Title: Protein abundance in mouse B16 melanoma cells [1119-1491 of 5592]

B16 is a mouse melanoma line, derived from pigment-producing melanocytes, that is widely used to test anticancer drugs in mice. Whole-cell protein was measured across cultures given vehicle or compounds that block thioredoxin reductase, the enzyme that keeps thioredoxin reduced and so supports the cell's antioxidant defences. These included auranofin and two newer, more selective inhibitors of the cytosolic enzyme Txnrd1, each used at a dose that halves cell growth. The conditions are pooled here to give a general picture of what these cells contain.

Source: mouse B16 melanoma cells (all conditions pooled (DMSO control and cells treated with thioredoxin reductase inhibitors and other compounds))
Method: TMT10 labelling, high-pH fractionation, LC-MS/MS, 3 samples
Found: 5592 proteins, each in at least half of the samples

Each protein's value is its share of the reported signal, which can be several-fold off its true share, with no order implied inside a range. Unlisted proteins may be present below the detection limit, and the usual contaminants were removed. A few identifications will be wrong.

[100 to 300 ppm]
Acaa2 (3-ketoacyl-CoA thiolase, mitochondrial); Acot7 (Cytosolic acyl coenzyme A thioester hydrolase); Acsl3 (Fatty acid CoA ligase Acsl3); Acyp1 (Acylphosphatase-1); Adi1 (Acireductone dioxygenase); Adprh (ADP-ribosylhydrolase ARH1); Adrm1 (Proteasomal ubiquitin receptor ADRM1); Ago2 (Protein argonaute-2); Agps (Alkyldihydroxyacetonephosphate synthase, peroxisomal); Akr1b10 (aldose reductase); Aldoc (Fructose-bisphosphate aldolase C); Alg2 (Alpha-1,3/1,6-mannosyltransferase ALG2); Alyref (THO complex subunit 4); Apaf1 (Apoptotic protease-activating factor 1); Appl2 (DCC-interacting protein 13-beta); Arf5 (ADP-ribosylation factor 5); Arfgef2 (Brefeldin A-inhibited guanine nucleotide-exchange protein 2); Arl8a (ADP-ribosylation factor-like protein 8A); Arpc1a (Actin-related protein 2/3 complex subunit 1A); Arpc3 (Actin-related protein 2/3 complex subunit 3).
Ascc3 (Activating signal cointegrator 1 complex subunit 3); Asph (Aspartyl/asparaginyl beta-hydroxylase); Ass1 (Argininosuccinate synthase); Atp2b1 (Plasma membrane calcium-transporting ATPase 1); Atp6v1d (V-type proton ATPase subunit D); Atxn10 (Ataxin-10); Bag1 (BAG family molecular chaperone regulator 1); Bag5 (BAG family molecular chaperone regulator 5); Bdh1 (D-beta-hydroxybutyrate dehydrogenase, mitochondrial); Bin1 (Myc box-dependent-interacting protein 1); Blvra (Biliverdin reductase A); Brd4 (Bromodomain-containing protein 4); Brix1 (Ribosome biogenesis protein BRX1 homolog); C1qbp (Complement component 1 Q subcomponent-binding protein, mitochondrial); Calcoco1 (Calcium-binding and coiled-coil domain-containing protein 1); Capg (Macrophage-capping protein); Cbr1 (Carbonyl reductase [NADPH] 1); Cbx5 (Chromobox protein homolog 5); Ccdc91 (Coiled-coil domain-containing protein 91); Cdc5l (Cell division cycle 5-like protein).
Cdk11b (Cyclin-dependent kinase 11B); Cdk5rap3 (CDK5 regulatory subunit-associated protein 3); Cfap36 (Cilia- and flagella-associated protein 36); Cfl2 (Cofilin-2); Cherp (Calcium homeostasis endoplasmic reticulum protein); Chmp2b (Charged multivesicular body protein 2b); Chmp4b (Charged multivesicular body protein 4b); Chordc1 (Cysteine and histidine-rich domain-containing protein 1); Cisd1 (CDGSH iron-sulfur domain-containing protein 1); Clpb (Mitochondrial disaggregase); Cobll1 (Cordon-bleu protein-like 1); Cope (Coatomer subunit epsilon); Cox6b1 (Cytochrome c oxidase subunit 6B1); Cpsf6 (Cleavage and polyadenylation specificity factor subunit 6); Cpt2 (Carnitine O-palmitoyltransferase 2, mitochondrial); Creld2 (Protein disulfide isomerase Creld2); Crk (Adapter molecule crk); Crmp1 (Dihydropyrimidinase-related protein 1); Crot (Peroxisomal carnitine O-octanoyltransferase); Csnk2a1 (Casein kinase II subunit alpha).
Csnk2a2 (Casein kinase II subunit alpha'); Cstf3 (Cleavage stimulation factor subunit 3); Ctnnb1 (Catenin beta-1); Ctsb (Cathepsin B); Ctsz (Cathepsin Z); Cyb5r1 (NADH-cytochrome b5 reductase 1); Cyrib (CYFIP-related Rac1 interactor B); Dbi (Acyl-CoA-binding protein); Dbnl (Drebrin-like protein); Dbt (Lipoamide acyltransferase component of branched-chain alpha-keto acid dehydrogenase complex, mitochondrial); Dcps (m7GpppX diphosphatase); Dctn4 (Dynactin subunit 4); Ddx27 (Probable ATP-dependent RNA helicase DDX27); Ddx39a (ATP-dependent RNA helicase DDX39A); Dhrs1 (Dehydrogenase/reductase SDR family member 1); Dhrs4 (Dehydrogenase/reductase SDR family member 4); Dhx29 (ATP-dependent RNA helicase DHX29); Diaph1 (Protein diaphanous homolog 1); Dnajb11 (DnaJ homolog subfamily B member 11); Dnttip2 (Deoxynucleotidyltransferase terminal-interacting protein 2).
Dpm1 (Dolichol-phosphate mannosyltransferase subunit 1); Dpp9 (Dipeptidyl peptidase 9); Drg2 (Developmentally-regulated GTP-binding protein 2); Dtymk (Thymidylate kinase); Eci2 (Enoyl-CoA delta isomerase 2); Edf1 (Endothelial differentiation-related factor 1); Eif2b3 (Translation initiation factor eIF2B subunit gamma); Eif3m (Eukaryotic translation initiation factor 3 subunit M); Eif4g3 (Eukaryotic translation initiation factor 4 gamma 3); Elp2 (Elongator complex protein 2); Emc8 (ER membrane protein complex subunit 8); Enah (Protein enabled homolog); Eno3 (Beta-enolase); Eps15 (Epidermal growth factor receptor substrate 15); Erc1 (ELKS/Rab6-interacting/CAST family member 1); Exosc10 (Exosome complex component 10); Fam114a2 (Protein FAM114A2); Fam50a (Protein FAM50A); Fam91a1 (Protein FAM91A1); Fen1 (Flap endonuclease 1).
Fmr1 (Fragile X messenger ribonucleoprotein 1); Galk1 (Galactokinase); Galnt2 (Polypeptide N-acetylgalactosaminyltransferase 2); Gba1 (Lysosomal acid glucosylceramidase); Gcc1 (GRIP and coiled-coil domain-containing protein 1); Gclc (Glutamate--cysteine ligase catalytic subunit); Get3 (ATPase GET3); Gfus (GDP-L-fucose synthase); Ggt1 (Glutathione hydrolase 1 proenzyme); Gigyf2 (GRB10-interacting GYF protein 2); Git1 (ARF GTPase-activating protein GIT1); Gk (glycerol kinase); Glb1 (Beta-galactosidase); Glo1 (Lactoylglutathione lyase); Gm20441 (glutathione transferase); Gmds (GDP-mannose 4,6 dehydratase); Gnai2 (Guanine nucleotide-binding protein G(i) subunit alpha-2); Gnb2 (Guanine nucleotide-binding protein G(I)/G(S)/G(T) subunit beta-2); Gne (Bifunctional UDP-N-acetylglucosamine 2-epimerase/N-acetylmannosamine kinase); Golga2 (Golgin subfamily A member 2).
Golga4 (Golgin subfamily A member 4); Gpd1l (Glycerol-3-phosphate dehydrogenase 1-like protein); Gps1 (COP9 signalosome complex subunit 1); Gpx1 (Glutathione peroxidase 1); Gripap1 (GRIP1-associated protein 1); Gsr (Glutathione reductase, mitochondrial); Gstm5 (Glutathione S-transferase Mu 5); Gsto1 (Glutathione S-transferase omega-1); Gyg1 (Glycogenin-1); H1-4 (Histone H1.4); Hdac2 (Histone deacetylase 2); Hibch (3-hydroxyisobutyryl-CoA hydrolase, mitochondrial); Hmgb2 (High mobility group protein B2); Hmgcl (Hydroxymethylglutaryl-CoA lyase, mitochondrial); Hmgcs1 (Hydroxymethylglutaryl-CoA synthase, cytoplasmic); Hnrnpdl (Heterogeneous nuclear ribonucleoprotein D-like); Hspa1b (Heat shock 70 kDa protein 1B); Htatip2 (Protein HTATIP2); Idi1 (Isopentenyl-diphosphate Delta-isomerase 1); Ik (Protein Red).
Ilf2 (Interleukin enhancer-binding factor 2); Inf2 (Inverted formin-2); Ipo4 (Importin-4); Ist1 (IST1 homolog); Itga5 (Integrin alpha-5); Kif11 (Kinesin-like protein KIF11); Kif15 (Kinesin-like protein KIF15); Kif2a (Kinesin-like protein KIF2A); Kif3a (Kinesin-like protein KIF3A); Kpna2 (Importin subunit alpha-1); Kpna6 (Importin subunit alpha-7); Lactb (Serine beta-lactamase-like protein LACTB, mitochondrial); Lamp1 (Lysosome-associated membrane glycoprotein 1); Larp4 (La-related protein 4); Lasp1 (LIM and SH3 domain protein 1); Lnpep (Leucyl-cystinyl aminopeptidase); Lnpk (Endoplasmic reticulum junction formation protein lunapark); Lpcat3 (Lysophospholipid acyltransferase 5); Lrpap1 (Alpha-2-macroglobulin receptor-associated protein); Lrrc47 (Leucine-rich repeat-containing protein 47).
Lss (Lanosterol synthase); Lyar (Cell growth-regulating nucleolar protein); Mad2l1 (Mitotic spindle assembly checkpoint protein MAD2A); Man2b1 (Lysosomal alpha-mannosidase); Manf (Mesencephalic astrocyte-derived neurotrophic factor); Maoa (Amine oxidase [flavin-containing] A); Map2k3 (Dual specificity mitogen-activated protein kinase kinase 3); Map2k4 (Dual specificity mitogen-activated protein kinase kinase 4); Mdn1 (Midasin); Mesd (LRP chaperone MESD); Mmut (Methylmalonyl-CoA mutase, mitochondrial); Mrpl11 (Large ribosomal subunit protein uL11m); Mrps22 (Small ribosomal subunit protein mS22); Mrps35 (Small ribosomal subunit protein mS35); Mrps9 (Small ribosomal subunit protein uS9m); Mrto4 (mRNA turnover protein 4 homolog); Msto1 (Protein misato homolog 1); Mtch1 (Mitochondrial carrier homolog 1); Mvp (Major vault protein); Mydgf (Myeloid-derived growth factor).
Myg1 (MYG1 exonuclease); Myo18a (Unconventional myosin-XVIIIa); Myo9b (Unconventional myosin-IXb); Napg (Gamma-soluble NSF attachment protein); Nbas (Neuroblastoma amplified sequence); Nck1 (SH2/SH3 adapter protein Nck1); Ndufa10 (NADH dehydrogenase [ubiquinone] 1 alpha subcomplex subunit 10, mitochondrial); Ndufa4 (Cytochrome c oxidase subunit NDUFA4); Ndufv1 (NADH dehydrogenase [ubiquinone] flavoprotein 1, mitochondrial); Nek9 (Serine/threonine-protein kinase Nek9); Nherf1 (Na(+)/H(+) exchange regulatory cofactor NHE-RF1); Niban1 (Protein Niban 1); Nisch (Nischarin); Nmd3 (60S ribosomal export protein NMD3); Nmt2 (Glycylpeptide N-tetradecanoyltransferase 2); Noc2l (Nucleolar complex protein 2 homolog); Nop14 (Nucleolar protein 14); Nt5c2 (Cytosolic purine 5'-nucleotidase); Nt5c3a (Cytosolic 5'-nucleotidase 3A); Nudcd1 (NudC domain-containing protein 1).
Nudt5 (ADP-sugar pyrophosphatase); Nufip2 (FMR1-interacting protein NUFIP2); Nup107 (Nuclear pore complex protein Nup107); Nup160 (Nuclear pore complex protein Nup160); Nup50 (Nuclear pore complex protein Nup50); Nup88 (Nuclear pore complex protein Nup88); Ogt (UDP-N-acetylglucosamine--peptide N-acetylglucosaminyltransferase 110 kDa subunit); P4ha1 (Prolyl 4-hydroxylase subunit alpha-1); Pals2 (Protein PALS2); Papola (Poly(A) polymerase alpha); Parn (Poly(A)-specific ribonuclease PARN); Parp3 (Protein mono-ADP-ribosyltransferase PARP3); Pbdc1 (Protein PBDC1); Pcbp2 (Poly(rC)-binding protein 2); Pdap1 (28 kDa heat- and acid-stable phosphoprotein); Pdcl3 (Phosducin-like protein 3); Pdlim1 (PDZ and LIM domain protein 1); Pdxdc1 (Pyridoxal-dependent decarboxylase domain-containing protein 1); Pdxk (Pyridoxal kinase); Pebp1 (Phosphatidylethanolamine-binding protein 1).
Pepd (Xaa-Pro dipeptidase); Pfdn2 (Prefoldin subunit 2); Pi4ka (Phosphatidylinositol 4-kinase alpha); Pikfyve (1-phosphatidylinositol 3-phosphate 5-kinase); Plcb3 (1-phosphatidylinositol 4,5-bisphosphate phosphodiesterase beta-3); Plpbp (Pyridoxal phosphate homeostasis protein); Plxna1 (Plexin-A1); Pmpcb (Mitochondrial-processing peptidase subunit beta); Pnn (Pinin); Poldip3 (Polymerase delta-interacting protein 3); Polr1a (DNA-directed RNA polymerase I subunit RPA1); Ppp6c (Serine/threonine-protein phosphatase 6 catalytic subunit); Prdx3 (Thioredoxin-dependent peroxide reductase, mitochondrial); Prkaa1 (5'-AMP-activated protein kinase catalytic subunit alpha-1); Prodh (Proline dehydrogenase 1, mitochondrial); Prpf4 (U4/U6 small nuclear ribonucleoprotein Prp4); Prpsap1 (Phosphoribosyl pyrophosphate synthase-associated protein 1); Psmb1 (Proteasome subunit beta type-1); Psmb2 (Proteasome subunit beta type-2); Psmb3 (Proteasome subunit beta type-3).
Psmd14 (26S proteasome non-ATPase regulatory subunit 14); Psmd4 (26S proteasome non-ATPase regulatory subunit 4); Ptcd3 (Small ribosomal subunit protein mS39); Ptgr2 (Prostaglandin reductase 2); Pum2 (Pumilio RNA-binding family member 2); Pycard (Apoptosis-associated speck-like protein containing a CARD); Q6PIU9 (Uncharacterized protein FLJ45252 homolog); Q91V76 (Ester hydrolase C11orf54 homolog); QNG1 (Queuosine 5'-phosphate N-glycosylase/hydrolase); Rab18 (Ras-related protein Rab-18); Rab27a (Ras-related protein Rab-27A); Rab3gap1 (Rab3 GTPase-activating protein catalytic subunit); Rab8a (Ras-related protein Rab-8A); Rad23b (UV excision repair protein RAD23 homolog B); Raf1 (RAF proto-oncogene serine/threonine-protein kinase); Ranbp1 (Ran-specific GTPase-activating protein); Rap1b (Ras-related protein Rap-1b); Rap2b (Ras-related protein Rap-2b); Rbm26 (RNA-binding protein 26); Rcn2 (Reticulocalbin-2).
Rdh11 (Retinol dehydrogenase 11); Renbp (N-acylglucosamine 2-epimerase); Rhog (Rho-related GTP-binding protein RhoG); Rpl12 (Large ribosomal subunit protein uL11); Rpl19 (Large ribosomal subunit protein eL19); Rpl27 (Large ribosomal subunit protein eL27); Rpl29 (Large ribosomal subunit protein eL29); Rpl31 (Large ribosomal subunit protein eL31); Rpl36 (Large ribosomal subunit protein eL36); Rplp2 (Large ribosomal subunit protein P2); Rps17 (Small ribosomal subunit protein eS17); Rps20 (Small ribosomal subunit protein uS10); Rps21 (Small ribosomal subunit protein eS21); Rps24 (Small ribosomal subunit protein eS24); Rps25 (Small ribosomal subunit protein eS25); Rps27l (Small ribosomal subunit protein eS27-like); Rps7 (Small ribosomal subunit protein eS7); Rragc (Ras-related GTP-binding protein C); Rrm1 (Ribonucleoside-diphosphate reductase large subunit); Rrm2 (Ribonucleoside-diphosphate reductase subunit M2).
Rsl1d1 (Ribosomal L1 domain-containing protein 1); Rufy1 (RUN and FYVE domain-containing protein 1); Saal1 (Protein SAAL1); Samhd1 (Deoxynucleoside triphosphate triphosphohydrolase SAMHD1); Sarnp (SAP domain-containing ribonucleoprotein); Sart1 (U4/U6.U5 tri-snRNP-associated protein 1); Sbds (Ribosome maturation protein SBDS); Scly (Selenocysteine lyase); Sec13 (Protein SEC13 homolog); Sec22b (Vesicle-trafficking protein SEC22b); Sec23a (Protein transport protein Sec23A); Sel1l (Protein sel-1 homolog 1); Sf1 (Splicing factor 1); Sgta (Small glutamine-rich tetratricopeptide repeat-containing protein alpha); Skic3 (Superkiller complex protein 3); Skic8 (Superkiller complex protein 8); Skp1 (S-phase kinase-associated protein 1); Slc25a1 (Tricarboxylate transport protein, mitochondrial); Slc25a11 (Mitochondrial 2-oxoglutarate/malate carrier protein); Snrnp70 (U1 small nuclear ribonucleoprotein 70 kDa).
Snrpb2 (U2 small nuclear ribonucleoprotein B''); Snrpd2 (Small nuclear ribonucleoprotein Sm D2); Snx12 (Sorting nexin-12); Snx9 (Sorting nexin-9); Sod1 (Superoxide dismutase [Cu-Zn]); Sord (Sorbitol dehydrogenase); Sort1 (Sortilin); Sptlc2 (Serine palmitoyltransferase 2); Srm (Spermidine synthase); Srp9 (Signal recognition particle 9 kDa protein); Srsf6 (Serine/arginine-rich splicing factor 6); Stat1 (Signal transducer and activator of transcription 1); Stk24 (Serine/threonine-protein kinase 24); Stmn1 (Stathmin); Strn (Striatin); Strn3 (Striatin-3); Stt3b (Dolichyl-diphosphooligosaccharide--protein glycosyltransferase subunit STT3B); Stub1 (E3 ubiquitin-protein ligase CHIP); Stx12 (Syntaxin-12); Stx7 (Syntaxin-7).
Synj1 (Synaptojanin-1); Tacc1 (Transforming acidic coiled-coil-containing protein 1); Tbc1d9b (TBC1 domain family member 9B); Tbca (Tubulin-specific chaperone A); Tfam (Transcription factor A, mitochondrial); Thumpd3 (tRNA (guanine(6)-N(2))-methyltransferase THUMP3); Thyn1 (Thymocyte nuclear protein 1); Tia1 (Cytotoxic granule associated RNA binding protein TIA1); Tm9sf4 (Transmembrane 9 superfamily member 4); Tmed2 (Transmembrane emp24 domain-containing protein 2); Tmem43 (Transmembrane protein 43); Tnks1bp1 (182 kDa tankyrase-1-binding protein); Tomm40 (Mitochondrial import receptor subunit TOM40 homolog); Tor1aip1 (Torsin-1A-interacting protein 1); Tpd52l2 (Tumor protein D54); Trappc8 (Trafficking protein particle complex 8); Trmt1l (tRNA (guanine(27)-N(2))-dimethyltransferase); Trmt5 (tRNA (guanine(37)-N(1))-methyltransferase); Trmt6 (tRNA (adenine(58)-N(1))-methyltransferase non-catalytic subunit TRM6); Tsr1 (Pre-rRNA-processing protein TSR1 homolog).
Ttc1 (Tetratricopeptide repeat protein 1); Tut4 (Terminal uridylyltransferase 4); Uba3 (NEDD8-activating enzyme E1 catalytic subunit); Ube2i (SUMO-conjugating enzyme UBC9); Ube2l3 (Ubiquitin-conjugating enzyme E2 L3); Ube4b (Ubiquitin conjugation factor E4 B); Ubxn4 (UBX domain-containing protein 4); Uchl3/Uchl4 (Ubiquitin carboxyl-terminal hydrolase isozyme L3); Ugdh (UDP-glucose 6-dehydrogenase); Umps (Uridine 5'-monophosphate synthase); Usp10 (Ubiquitin carboxyl-terminal hydrolase 10); Usp19 (Ubiquitin carboxyl-terminal hydrolase 19); Usp39 (Ubiquitin carboxyl-terminal hydrolase 39); Utp15 (U3 small nucleolar RNA-associated protein 15 homolog); Vamp7 (Vesicle-associated membrane protein 7); Vapb (Vesicle-associated membrane protein-associated protein B); Vcpip1 (Deubiquitinating protein VCPIP1); Vps16 (Vacuolar protein sorting-associated protein 16 homolog); Vps18 (Vacuolar protein sorting-associated protein 18 homolog); Vps26a (Vacuolar protein sorting-associated protein 26A).
Vps29 (Vacuolar protein sorting-associated protein 29); Vps36 (Vacuolar protein-sorting-associated protein 36); Vps50 (Syndetin); Vrk1 (Serine/threonine-protein kinase VRK1); Vwa8 (von Willebrand factor A domain-containing protein 8); Washc2 (WASH complex subunit 2); Wbp2 (WW domain-binding protein 2); Wdr36 (WD repeat domain 36); Xpo7 (Exportin-7); Xpot (Exportin-T); Yme1l1 (ATP-dependent zinc metalloprotease YME1L1); Znf622 (Cytoplasmic 60S subunit biogenesis factor ZNF622); Zyx (Zyxin).